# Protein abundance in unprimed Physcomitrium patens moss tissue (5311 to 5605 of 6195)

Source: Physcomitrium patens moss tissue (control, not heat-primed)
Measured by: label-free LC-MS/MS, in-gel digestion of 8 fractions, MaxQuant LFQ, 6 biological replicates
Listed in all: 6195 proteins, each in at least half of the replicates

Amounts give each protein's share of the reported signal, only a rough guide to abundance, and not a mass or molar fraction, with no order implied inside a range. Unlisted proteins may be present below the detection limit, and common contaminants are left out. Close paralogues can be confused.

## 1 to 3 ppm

| gene | accession | description | matched species |
| --- | --- | --- | --- |
| CHR1520 | A9RSB9 | SWI/SNF class chromatin remodeling complex protein | Physcomitrella patens |
| GTF1502.2 | A9RJY7 | TATA-box binding protein, component of TFIID and TFIIIB | Physcomitrella patens |
| HDA1510 | A9TT63 | Class II RPD3 type histone deacetylase protein | Physcomitrella patens |
| MLO | A9SAH8 | MLO-like protein | Physcomitrella patens |
| PAFD1501 | A9S430 | Paf1 complex protein | Physcomitrella patens |
| PHR1 | A9SFA1 | PHR1 AtPHR1-like type 2 CPD DNA photolyase | Physcomitrella patens |
| PHYPADRAFT_101525 | A9U3T2 | RRM Nup35-type domain-containing protein | Physcomitrium patens |
| PHYPADRAFT_101898 | A9U4C5 | Predicted protein | Physcomitrium patens |
| PHYPADRAFT_105018 | A9RQI9 | Putative rRNA methyltransferase | Physcomitrium patens |
| PHYPADRAFT_105045 | A9RR10 | Uncharacterized protein | Physcomitrium patens |
| PHYPADRAFT_105273 | A9RVN4 | Predicted protein | Physcomitrella patens |
| PHYPADRAFT_106207 | A9SCL8 | RNA 3'-terminal phosphate cyclase-like protein | Physcomitrium patens |
| PHYPADRAFT_106259 | A9SDH0 | Predicted protein | Physcomitrella patens |
| PHYPADRAFT_110612 | A9TZA6 | Predicted protein | Physcomitrella patens |
| PHYPADRAFT_110742 | A9RAU9 | Uncharacterized protein | Physcomitrella patens |
| PHYPADRAFT_112018 | A9RDQ0 | Ribosome biogenesis protein BOP1 homolog | Physcomitrella patens |
| PHYPADRAFT_112019 | A9RDL8 | Predicted protein | Physcomitrella patens |
| PHYPADRAFT_11540 | A9S542 | Predicted protein | Physcomitrella patens |
| PHYPADRAFT_115589 | A9RK39 | Predicted protein | Physcomitrella patens |
| PHYPADRAFT_117579 | A9RQ75 | Predicted protein | Physcomitrella patens |
| PHYPADRAFT_11763 | A9SUS5 | Predicted protein | Physcomitrella patens |
| PHYPADRAFT_118361 | A9RRV3 | Predicted protein | Physcomitrella patens |
| PHYPADRAFT_118766 | A9RSR5 | Predicted protein | Physcomitrella patens |
| PHYPADRAFT_119032 | A9RTM0 | Protein CLP1 homolog | Physcomitrium patens |
| PHYPADRAFT_119258 | A9RU82 | Uncharacterized protein | Physcomitrella patens |
| PHYPADRAFT_119725 | A9RUY0 | Uncharacterized protein | Physcomitrella patens |
| PHYPADRAFT_121394 | A9RYJ3 | Predicted protein | Physcomitrella patens |
| PHYPADRAFT_122793 | A9S1N3 | Predicted protein | Physcomitrella patens |
| PHYPADRAFT_122821 | A9S1B8 | SURF1-like protein | Physcomitrella patens |
| PHYPADRAFT_125536 | A9S7Q6 | Predicted protein | Physcomitrella patens |
| PHYPADRAFT_127478 | A9SCC6 | Predicted protein | Physcomitrella patens |
| PHYPADRAFT_128071 | A9SDJ8 | Predicted protein | Physcomitrella patens |
| PHYPADRAFT_128971 | A9SFD6 | Hcy-binding domain-containing protein | Physcomitrium patens |
| PHYPADRAFT_129958 | A9SHA3 | Predicted protein | Physcomitrella patens |
| PHYPADRAFT_130560 | A9SIT0 | Predicted protein | Physcomitrella patens |
| PHYPADRAFT_131216 | A9SKA0 | Predicted protein | Physcomitrella patens |
| PHYPADRAFT_132258 | A9SMM1 | Phosphatidylserine decarboxylase proenzyme 1, mitochondrial | Physcomitrella patens |
| PHYPADRAFT_133550 | A9SQK6 | Predicted protein | Physcomitrella patens |
| PHYPADRAFT_136578 | A9SWW2 | Predicted protein | Physcomitrella patens |
| PHYPADRAFT_136618 | A9SWY9 | Predicted protein | Physcomitrella patens |
| PHYPADRAFT_136779 | A9SX34 | Predicted protein | Physcomitrella patens |
| PHYPADRAFT_139466 | A9T2Z9 | Predicted protein | Physcomitrella patens |
| PHYPADRAFT_140188 | A9T4Q0 | Predicted protein | Physcomitrella patens |
| PHYPADRAFT_14024 | A9SWN9 | Predicted protein | Physcomitrella patens |
| PHYPADRAFT_140601 | A9T5N8 | RRM Nup35-type domain-containing protein | Physcomitrium patens |
| PHYPADRAFT_140861 | A9T609 | Predicted protein | Physcomitrella patens |
| PHYPADRAFT_142801 | A9TAW8 | tRNA (guanine-N(7)-)-methyltransferase | Physcomitrella patens |
| PHYPADRAFT_144576 | A9TEZ5 | Predicted protein | Physcomitrella patens |
| PHYPADRAFT_145950 | A9TI88 | Predicted protein | Physcomitrella patens |
| PHYPADRAFT_147215 | A9TL49 | Glutamyl-tRNA reductase | Physcomitrella patens |
| PHYPADRAFT_147634 | A9TM39 | Predicted protein | Physcomitrella patens |
| PHYPADRAFT_147700 | A9TMA6 | Predicted protein | Physcomitrella patens |
| PHYPADRAFT_149959 | A9TSQ2 | Uncharacterized protein | Physcomitrium patens |
| PHYPADRAFT_152192 | A9TXB8 | Uncharacterized protein | Physcomitrium patens |
| PHYPADRAFT_153828 | A9U0H6 | Predicted protein | Physcomitrella patens |
| PHYPADRAFT_154853 | A9U2M2 | sterol 22-desaturase | Physcomitrium patens |
| PHYPADRAFT_158872 | A9RG72 | Uncharacterized protein | Physcomitrella patens |
| PHYPADRAFT_160275 | A9RPK4 | SWIM-type domain-containing protein | Physcomitrium patens |
| PHYPADRAFT_160646 | A9RRR2 | Uncharacterized protein | Physcomitrium patens |
| PHYPADRAFT_161046 | A9RUE5 | TNase-like domain-containing protein | Physcomitrium patens |
| PHYPADRAFT_161498 | A9RX02 | Phosphosulfolactate synthase | Physcomitrium patens |
| PHYPADRAFT_161715 | A9RY61 | Predicted protein | Physcomitrella patens |
| PHYPADRAFT_163128 | A9S6M4 | Uncharacterized protein | Physcomitrium patens |
| PHYPADRAFT_164611 | A9SFG3 | Predicted protein | Physcomitrella patens |
| PHYPADRAFT_164667 | A9SFU4 | Predicted protein | Physcomitrella patens |
| PHYPADRAFT_164797 | A9SGQ2 | Predicted protein | Physcomitrella patens |
| PHYPADRAFT_164987 | A9SI02 | Predicted protein | Physcomitrella patens |
| PHYPADRAFT_165585 | A9SLJ1 | Predicted protein | Physcomitrella patens |
| PHYPADRAFT_166017 | A9SPI1 | Predicted protein | Physcomitrella patens |
| PHYPADRAFT_16651 | A9SQF9 | Predicted protein | Physcomitrella patens |
| PHYPADRAFT_16767 | A9T2B4 | Predicted protein | Physcomitrella patens |
| PHYPADRAFT_168049 | A9T4R2 | Predicted protein | Physcomitrella patens |
| PHYPADRAFT_168093 | A9T4Z6 | Predicted protein | Physcomitrella patens |
| PHYPADRAFT_168823 | A9T9U0 | Uncharacterized protein | Physcomitrium patens |
| PHYPADRAFT_169464 | A9TDP7 | Xyloglucan 6-xylosyltransferase | Physcomitrium patens |
| PHYPADRAFT_170003 | A9TGS5 | Predicted protein | Physcomitrella patens |
| PHYPADRAFT_171226 | A9TPK0 | UDP-N-acetylglucosamine--dolichyl-phosphate N-acetylglucosaminephosphotransferase | Physcomitrium patens |
| PHYPADRAFT_172110 | A9TV32 | Predicted protein | Physcomitrella patens |
| PHYPADRAFT_172312 | A9TW43 | Predicted protein | Physcomitrella patens |
| PHYPADRAFT_173331 | A9U2L3 | Dehydrin | Physcomitrium patens |
| PHYPADRAFT_173984 | A9RC42 | D-3-phosphoglycerate dehydrogenase | Physcomitrella patens |
| PHYPADRAFT_175055 | A9RI76 | RING-type E3 ubiquitin transferase | Physcomitrium patens |
| PHYPADRAFT_177925 | A9RTD5 | Predicted protein | Physcomitrella patens |
| PHYPADRAFT_179146 | A9RXJ2 | Predicted protein | Physcomitrella patens |
| PHYPADRAFT_180155 | A9S0U9 | Predicted protein | Physcomitrella patens |
| PHYPADRAFT_180557 | A9S2C1 | Predicted protein | Physcomitrella patens |
| PHYPADRAFT_181220 | A9S4K8 | NADH:ubiquinone oxidoreductase intermediate-associated protein 30 domain-containing protein | Physcomitrium patens |
| PHYPADRAFT_184469 | A9SFQ3 | Predicted protein | Physcomitrella patens |
| PHYPADRAFT_184490 | A9SFU0 | Predicted protein | Physcomitrella patens |
| PHYPADRAFT_184682 | A9SGD4 | Dipeptide epimerase | Physcomitrium patens |
| PHYPADRAFT_185262 | A9SIE0 | Predicted protein | Physcomitrella patens |
| PHYPADRAFT_185426 | A9SIW0 | Predicted protein | Physcomitrella patens |
| PHYPADRAFT_188502 | A9SUD8 | Predicted protein | Physcomitrella patens |
| PHYPADRAFT_19022 | A9SJ12 | Predicted protein | Physcomitrella patens |
| PHYPADRAFT_191216 | A9T3A1 | NADP-dependent oxidoreductase domain-containing protein | Physcomitrium patens |
| PHYPADRAFT_191689 | A9T525 | Purple acid phosphatase | Physcomitrium patens |
| PHYPADRAFT_191731 | A9T585 | Serine/threonine-protein phosphatase 2A 55 kDa regulatory subunit B | Physcomitrella patens |
| PHYPADRAFT_192080 | A9T6G4 | Uncharacterized protein | Physcomitrella patens |
| PHYPADRAFT_194610 | A9TFK5 | Uncharacterized protein | Physcomitrium patens |
| PHYPADRAFT_198650 | A9TVF0 | CHK kinase-like domain-containing protein | Physcomitrium patens |
| PHYPADRAFT_199811 | A9TZL5 | Predicted protein | Physcomitrella patens |
| PHYPADRAFT_203483 | A9RKW9 | Alkaline/neutral invertase | Physcomitrium patens |
| PHYPADRAFT_210011 | A9S9M7 | alpha-1,2-Mannosidase | Physcomitrella patens |
| PHYPADRAFT_213175 | A9SK61 | Small-subunit processome Utp12 domain-containing protein | Physcomitrium patens |
| PHYPADRAFT_216224 | A9SVT9 | Predicted protein | Physcomitrella patens |
| PHYPADRAFT_218901 | A9T4V8 | Phosducin domain-containing protein | Physcomitrium patens |
| PHYPADRAFT_224842 | A9TS18 | NADPH:adrenodoxin oxidoreductase, mitochondrial | Physcomitrium patens |
| PHYPADRAFT_225446 | A9TTX3 | Pyruvate dehydrogenase E1 component subunit alpha | Physcomitrium patens |
| PHYPADRAFT_225555 | A9TUB5 | Gamma-tubulin complex component | Physcomitrella patens |
| PHYPADRAFT_225600 | A9TUG2 | Predicted protein | Physcomitrella patens |
| PHYPADRAFT_229394 | A9SG45 | BSD domain-containing protein | Physcomitrium patens |
| PHYPADRAFT_231496 | A9SXE6 | Sulfhydryl oxidase | Physcomitrium patens |
| PHYPADRAFT_233408 | A9SH13 | Uncharacterized protein | Physcomitrium patens |
| PHYPADRAFT_233437 | A9SH80 | Hexosyltransferase | Physcomitrella patens |
| PHYPADRAFT_234372 | A9SXG0 | Protein ROOT HAIR DEFECTIVE 3 homolog | Physcomitrium patens |
| PHYPADRAFT_26069 | A9RVR9 | Predicted protein | Physcomitrella patens |
| PHYPADRAFT_36369 | A9TVS8 | Predicted protein | Physcomitrella patens |
| PHYPADRAFT_36947 | A9SNI9 | Predicted protein | Physcomitrella patens |
| PHYPADRAFT_40158 | A9RSW1 | Predicted protein | Physcomitrella patens |
| PHYPADRAFT_4363 | A9TAI8 | Predicted protein | Physcomitrella patens |
| PHYPADRAFT_540 | A9TIV2 | Predicted protein | Physcomitrella patens |
| PHYPADRAFT_57418 | A9SCA5 | Predicted protein | Physcomitrella patens |
| PHYPADRAFT_58108 | A9SL73 | eRF1/Pelota-like N-terminal domain-containing protein | Physcomitrium patens |
| PHYPADRAFT_59475 | A9T5Q6 | Predicted protein | Physcomitrella patens |
| PHYPADRAFT_60060 | A9SW70 | Cyclin-dependent kinase B1 | Physcomitrium patens |
| PHYPADRAFT_64084 | A9RBZ6 | SS18 N-terminal domain-containing protein | Physcomitrium patens |
| PHYPADRAFT_69137 | A9RPP1 | Uncharacterized protein | Physcomitrium patens |
| PHYPADRAFT_70778 | A9RUN1 | Predicted protein | Physcomitrella patens |
| PHYPADRAFT_76320 | A9S9F0 | Predicted protein | Physcomitrella patens |
| PHYPADRAFT_81762 | A9SNP5 | Predicted protein | Physcomitrella patens |
| PHYPADRAFT_86799 | A9T1G1 | Predicted protein | Physcomitrella patens |
| TOC125 | A9SY64 | Translocase of chloroplast 125, chloroplastic | Physcomitrium patens |
| USE1 | A9RSU7 | Qc-SNARE, USE1-family | Physcomitrella patens |

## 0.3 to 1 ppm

| gene | accession | description | matched species |
| --- | --- | --- | --- |
| DES5 | A9SIZ6 | Acyl-lipid (8-3)-desaturase | Physcomitrium patens |
| ETR1 | A9CPF5 | ETR7 ethylene receptor | Physcomitrium patens |
| HO2c | A9S9B5 | HO2c heme oxygenase | Physcomitrella patens |
| PAN2 | A9S9L2 | PAB-dependent poly(A)-specific ribonuclease subunit PAN2 | Physcomitrella patens |
| PHYPADRAFT_102041 | A9U4N4 | Predicted protein | Physcomitrium patens |
| PHYPADRAFT_104506 | A9RGB1 | Uncharacterized protein | Physcomitrella patens |
| PHYPADRAFT_105068 | A9RRR0 | ELMO domain-containing protein | Physcomitrium patens |
| PHYPADRAFT_106598 | A9SJV9 | laccase | Physcomitrium patens |
| PHYPADRAFT_106932 | A9SSR3 | Predicted protein | Physcomitrella patens |
| PHYPADRAFT_10953 | A9SE98 | Predicted protein | Physcomitrella patens |
| PHYPADRAFT_110660 | A9U2J9 | Predicted protein | Physcomitrella patens |
| PHYPADRAFT_110707 | A9U686 | Predicted protein | Physcomitrium patens |
| PHYPADRAFT_111068 | A9RC24 | Uncharacterized protein | Physcomitrella patens |
| PHYPADRAFT_112228 | A9RDV3 | Predicted protein | Physcomitrella patens |
| PHYPADRAFT_112757 | A9RF01 | Predicted protein | Physcomitrella patens |
| PHYPADRAFT_112860 | A9REQ3 | Predicted protein | Physcomitrella patens |
| PHYPADRAFT_113064 | A9REY5 | Predicted protein | Physcomitrella patens |
| PHYPADRAFT_113714 | A9RGF7 | Uncharacterized protein | Physcomitrella patens |
| PHYPADRAFT_114731 | A9RIN2 | Predicted protein | Physcomitrella patens |
| PHYPADRAFT_116138 | A9RLG7 | Predicted protein | Physcomitrella patens |
| PHYPADRAFT_117368 | A9RPK8 | Predicted protein | Physcomitrella patens |
| PHYPADRAFT_117385 | A9RP66 | Predicted protein | Physcomitrella patens |
| PHYPADRAFT_119582 | A9RU98 | Predicted protein | Physcomitrella patens |
| PHYPADRAFT_120462 | A9RWN5 | Predicted protein | Physcomitrella patens |
| PHYPADRAFT_120600 | A9RWR4 | Predicted protein | Physcomitrella patens |
| PHYPADRAFT_120801 | A9RXR9 | Predicted protein | Physcomitrella patens |
| PHYPADRAFT_120849 | A9RXJ0 | Predicted protein | Physcomitrella patens |
| PHYPADRAFT_121498 | A9RZ04 | Predicted protein | Physcomitrella patens |
| PHYPADRAFT_121602 | A9RYK1 | Predicted protein | Physcomitrella patens |
| PHYPADRAFT_123594 | A9S3B5 | Predicted protein | Physcomitrella patens |
| PHYPADRAFT_12476 | A9SD63 | Predicted protein | Physcomitrella patens |
| PHYPADRAFT_127776 | A9SD54 | Predicted protein | Physcomitrella patens |
| PHYPADRAFT_127907 | A9SDB1 | Predicted protein | Physcomitrella patens |
| PHYPADRAFT_129112 | A9SFR5 | tRNA (guanine-N(7)-)-methyltransferase non-catalytic subunit | Physcomitrella patens |
| PHYPADRAFT_129788 | A9SH23 | Predicted protein | Physcomitrella patens |
| PHYPADRAFT_130789 | A9SJD7 | Predicted protein | Physcomitrella patens |
| PHYPADRAFT_132629 | A9SN56 | Uncharacterized protein | Physcomitrella patens |
| PHYPADRAFT_132792 | A9SNP0 | Predicted protein | Physcomitrella patens |
| PHYPADRAFT_133154 | A9SPR8 | Hexosyltransferase | Physcomitrella patens |
| PHYPADRAFT_133247 | A9SPL6 | Predicted protein | Physcomitrella patens |
| PHYPADRAFT_133855 | A9SRD8 | Predicted protein | Physcomitrella patens |
| PHYPADRAFT_134959 | A9ST44 | Thiamine pyrophosphokinase | Physcomitrium patens |
| PHYPADRAFT_135320 | A9STU3 | Predicted protein | Physcomitrella patens |
| PHYPADRAFT_135839 | A9SV67 | Predicted protein | Physcomitrella patens |
| PHYPADRAFT_139554 | A9T341 | Predicted protein | Physcomitrella patens |
| PHYPADRAFT_141461 | A9T7H6 | Predicted protein | Physcomitrella patens |
| PHYPADRAFT_141934 | A9T8M7 | Predicted protein | Physcomitrella patens |
| PHYPADRAFT_142387 | A9TA26 | Predicted protein | Physcomitrella patens |
| PHYPADRAFT_142596 | A9TAL8 | Predicted protein | Physcomitrella patens |
| PHYPADRAFT_143004 | A9TBB4 | Predicted protein | Physcomitrella patens |
| PHYPADRAFT_143182 | A9TBM8 | Predicted protein | Physcomitrella patens |
| PHYPADRAFT_143582 | A9TCM0 | Predicted protein | Physcomitrella patens |
| PHYPADRAFT_144290 | A9TEA8 | GDSL esterase/lipase | Physcomitrium patens |
| PHYPADRAFT_146971 | A9TKK5 | Predicted protein | Physcomitrella patens |
| PHYPADRAFT_148243 | A9TNP9 | Predicted protein | Physcomitrella patens |
| PHYPADRAFT_148329 | A9TNV8 | Predicted protein | Physcomitrella patens |
| PHYPADRAFT_148449 | A9TP54 | Predicted protein | Physcomitrella patens |
| PHYPADRAFT_148827 | A9TPZ6 | Uncharacterized protein | Physcomitrium patens |
| PHYPADRAFT_15168 | A9SA57 | Uncharacterized protein | Physcomitrella patens |
| PHYPADRAFT_152695 | A9TYI0 | Predicted protein | Physcomitrella patens |
| PHYPADRAFT_153256 | A9TZW3 | Predicted protein | Physcomitrella patens |
| PHYPADRAFT_154342 | A9U1K6 | Predicted protein | Physcomitrella patens |
| PHYPADRAFT_154897 | A9U2S3 | UspA domain-containing protein | Physcomitrium patens |
| PHYPADRAFT_156247 | A9U4H3 | Predicted protein | Physcomitrella patens |
| PHYPADRAFT_15661 | A9TB43 | Predicted protein | Physcomitrella patens |
| PHYPADRAFT_158661 | A9RE48 | Predicted protein | Physcomitrella patens |
| PHYPADRAFT_158834 | A9RG05 | Phosphate acetyltransferase | Physcomitrium patens |
| PHYPADRAFT_160827 | A9RSY6 | Uncharacterized protein | Physcomitrium patens |
| PHYPADRAFT_160902 | A9RTL0 | Uncharacterized protein | Physcomitrium patens |
| PHYPADRAFT_161634 | A9RXR0 | Tudor domain-containing protein | Physcomitrium patens |
| PHYPADRAFT_161663 | A9RXV6 | Predicted protein | Physcomitrella patens |
| PHYPADRAFT_161680 | A9RY01 | Amine oxidase domain-containing protein | Physcomitrium patens |
| PHYPADRAFT_161943 | A9RZE3 | Predicted protein | Physcomitrella patens |
| PHYPADRAFT_163151 | A9S6T0 | Predicted protein | Physcomitrella patens |
| PHYPADRAFT_163299 | A9S7L6 | Charged multivesicular body protein 5 | Physcomitrium patens |
| PHYPADRAFT_163818 | A9SAI3 | Predicted protein | Physcomitrella patens |
| PHYPADRAFT_164355 | A9SDK2 | Predicted protein | Physcomitrella patens |
| PHYPADRAFT_164446 | A9SDY9 | Predicted protein | Physcomitrella patens |
| PHYPADRAFT_165284 | A9SJG9 | Predicted protein | Physcomitrella patens |
| PHYPADRAFT_165977 | A9SP74 | Predicted protein | Physcomitrella patens |
| PHYPADRAFT_16622 | A9SZZ1 | Predicted protein | Physcomitrella patens |
| PHYPADRAFT_166727 | A9SV62 | Predicted protein | Physcomitrella patens |
| PHYPADRAFT_167533 | A9T1E6 | Predicted protein | Physcomitrella patens |
| PHYPADRAFT_169483 | A9TDT2 | Predicted protein | Physcomitrella patens |
| PHYPADRAFT_169520 | A9TE16 | Predicted protein | Physcomitrella patens |
| PHYPADRAFT_170090 | A9THB8 | Predicted protein | Physcomitrella patens |
| PHYPADRAFT_170579 | A9TKF6 | Uncharacterized protein | Physcomitrium patens |
| PHYPADRAFT_170678 | A9TL47 | Protein odr-4 homolog | Physcomitrium patens |
| PHYPADRAFT_171112 | A9TNW0 | RWD domain-containing protein | Physcomitrium patens |
| PHYPADRAFT_172038 | A9TUK6 | Uncharacterized protein | Physcomitrium patens |
| PHYPADRAFT_172429 | A9TWU0 | Predicted protein | Physcomitrella patens |
| PHYPADRAFT_172679 | A9TYF4 | Predicted protein | Physcomitrella patens |
| PHYPADRAFT_173273 | A9U293 | Uncharacterized protein | Physcomitrium patens |
| PHYPADRAFT_173509 | A9U3R5 | Ammonium transporter | Physcomitrium patens |
| PHYPADRAFT_174734 | A9RGT2 | Amidophosphoribosyltransferase | Physcomitrella patens |
| PHYPADRAFT_177976 | A9RTL3 | Starch synthase, chloroplastic/amyloplastic | Physcomitrella patens |
| PHYPADRAFT_178010 | A9RTN8 | DEAD-box RNA helicase | Physcomitrium patens |
| PHYPADRAFT_179181 | A9RXL8 | Predicted protein | Physcomitrella patens |
| PHYPADRAFT_179538 | A9RYX2 | Predicted protein | Physcomitrella patens |
| PHYPADRAFT_181442 | A9S5E3 | Predicted protein | Physcomitrella patens |
| PHYPADRAFT_181924 | A9S7C2 | Hexosyltransferase | Physcomitrella patens |
| PHYPADRAFT_181928 | A9S7C5 | Predicted protein | Physcomitrella patens |
| PHYPADRAFT_182732 | A9T8F0 | Uncharacterized protein | Physcomitrium patens |
| PHYPADRAFT_182769 | A9S9Q1 | Uncharacterized protein | Physcomitrella patens |
| PHYPADRAFT_186713 | A9SNA4 | Uncharacterized protein | Physcomitrella patens |
| PHYPADRAFT_187084 | A9SPG4 | UDP-glucose 4-epimerase | Physcomitrium patens |
| PHYPADRAFT_191303 | A9T3J6 | Predicted protein | Physcomitrella patens |
| PHYPADRAFT_193510 | A9TBL2 | Predicted protein | Physcomitrella patens |
| PHYPADRAFT_193580 | A9TBU2 | Vesicle-fusing ATPase | Physcomitrium patens |
| PHYPADRAFT_193943 | A9TDG4 | CAF17 C-terminal domain-containing protein | Physcomitrium patens |
| PHYPADRAFT_194209 | A9TEB9 | Predicted protein | Physcomitrella patens |
| PHYPADRAFT_195578 | A9TJ76 | Predicted protein | Physcomitrella patens |
| PHYPADRAFT_195672 | A9TJI3 | Predicted protein | Physcomitrella patens |
| PHYPADRAFT_196919 | A9TP89 | Uncharacterized protein | Physcomitrium patens |
| PHYPADRAFT_197321 | A9TQR7 | Dihydroorotate dehydrogenase (quinone), mitochondrial | Physcomitrium patens |
| PHYPADRAFT_200018 | A9U0F0 | Predicted protein | Physcomitrella patens |
| PHYPADRAFT_200432 | A9U215 | mannan endo-1,4-beta-mannosidase | Physcomitrium patens |
| PHYPADRAFT_203393 | A9RKI5 | Nudix hydrolase domain-containing protein | Physcomitrium patens |
| PHYPADRAFT_203877 | A9RMD0 | Predicted protein | Physcomitrella patens |
| PHYPADRAFT_208810 | A9S553 | Uncharacterized protein | Physcomitrium patens |
| PHYPADRAFT_209184 | A9S6P0 | 4-coumarate--CoA ligase | Physcomitrium patens |
| PHYPADRAFT_211041 | A9SDA3 | Uncharacterized protein | Physcomitrium patens |
| PHYPADRAFT_211893 | A9SFW4 | Predicted protein | Physcomitrella patens |
| PHYPADRAFT_213266 | A9SKG0 | Predicted protein | Physcomitrella patens |
| PHYPADRAFT_214617 | A9SQ51 | Uncharacterized protein | Physcomitrium patens |
| PHYPADRAFT_22031 | A9RNY9 | Predicted protein | Physcomitrella patens |
| PHYPADRAFT_220600 | A9TB62 | Proteasome subunit beta type | Physcomitrium patens |
| PHYPADRAFT_222987 | A9TJT6 | Predicted protein | Physcomitrella patens |
| PHYPADRAFT_222991 | A9TJT9 | Predicted protein | Physcomitrella patens |
| PHYPADRAFT_225322 | A9TTJ3 | Predicted protein | Physcomitrella patens |
| PHYPADRAFT_225566 | A9TUC9 | Predicted protein | Physcomitrella patens |
| PHYPADRAFT_226507 | A9TXX0 | UDP-glucose 6-dehydrogenase | Physcomitrium patens |
| PHYPADRAFT_232071 | A9T128 | Predicted protein | Physcomitrella patens |
| PHYPADRAFT_233092 | A9SET5 | Predicted protein | Physcomitrella patens |
| PHYPADRAFT_233215 | A9SFB9 | Predicted protein | Physcomitrella patens |
| PHYPADRAFT_233757 | A9SNZ3 | SART-1 family protein | Physcomitrium patens |
| PHYPADRAFT_234080 | A9ST61 | Predicted protein | Physcomitrella patens |
| PHYPADRAFT_234299 | A9SWV5 | Predicted protein | Physcomitrella patens |
| PHYPADRAFT_234529 | A9SYZ1 | Uncharacterized protein | Physcomitrium patens |
| PHYPADRAFT_24068 | A9RGN1 | Predicted protein | Physcomitrella patens |
| PHYPADRAFT_26565 | A9RGI4 | Predicted protein | Physcomitrella patens |
| PHYPADRAFT_26849 | A9TGP4 | Predicted protein | Physcomitrella patens |
| PHYPADRAFT_27854 | A9T307 | Predicted protein | Physcomitrella patens |
| PHYPADRAFT_30682 | A9U342 | Predicted protein | Physcomitrella patens |
| PHYPADRAFT_41894 | A9RWJ2 | Predicted protein | Physcomitrella patens |
| PHYPADRAFT_45671 | A9STA8 | Predicted protein | Physcomitrella patens |
| PHYPADRAFT_51178 | A9SKR6 | Sensory histidine protein kinase | Physcomitrella patens |
| PHYPADRAFT_51423 | A9RGB3 | Uncharacterized protein | Physcomitrella patens |
| PHYPADRAFT_55373 | A9RHU8 | Serine/threonine-protein phosphatase 2A 55 kDa regulatory subunit B | Physcomitrella patens |
| PHYPADRAFT_57888 | A9SID3 | Predicted protein | Physcomitrella patens |
| PHYPADRAFT_60547 | A9TLA7 | DNA polymerase | Physcomitrella patens |
| PHYPADRAFT_64053 | A9RBX1 | Uncharacterized protein | Physcomitrium patens |
| PHYPADRAFT_64909 | A9RE56 | Predicted protein | Physcomitrella patens |
| PHYPADRAFT_69422 | A9RR00 | GTP 3',8-cyclase | Physcomitrium patens |
| PHYPADRAFT_72626 | A9RZL2 | Predicted protein | Physcomitrella patens |
| PHYPADRAFT_74730 | A9S562 | Predicted protein | Physcomitrella patens |
| PHYPADRAFT_79758 | A9SIC6 | Predicted protein | Physcomitrella patens |
| PHYPADRAFT_81423 | A9SMK0 | Predicted protein | Physcomitrella patens |
| PHYPADRAFT_82022 | A9SP35 | Predicted protein | Physcomitrella patens |
| PHYPADRAFT_85165 | A9SX48 | Predicted protein | Physcomitrella patens |
| PHYPADRAFT_91936 | A9TF37 | Predicted protein | Physcomitrella patens |
| UVR3 | A9RJ31 | UVR3 AtUVR3-like 6-4 DNA photolyase protein | Physcomitrella patens |